# Dcdc2 (Doublecortin domain-containing protein 2) in Mus musculus

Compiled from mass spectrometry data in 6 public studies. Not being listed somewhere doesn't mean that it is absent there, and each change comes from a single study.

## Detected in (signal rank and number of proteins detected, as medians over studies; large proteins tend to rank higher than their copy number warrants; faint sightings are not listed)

- ascites [no. 580 of 1500 (2 studies, 470 to 680)]
- forebrain [no. 4700 of 7600 (1 study)]
- lung [no. 6800 of 9700 (1 study)]

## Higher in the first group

- zygotene vs leptotene spermatocytes — sorted male germ cells from mouse testis — quantified only in Zygotene (n=3)

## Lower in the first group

- 4 weeks vs 1 week of age — kidney of C57BL/6J mice — quantified only in 1 week (n=10)
- round spermatids vs late diplotene spermatocytes — sorted male germ cells from mouse testis — 1.9-fold (n=3)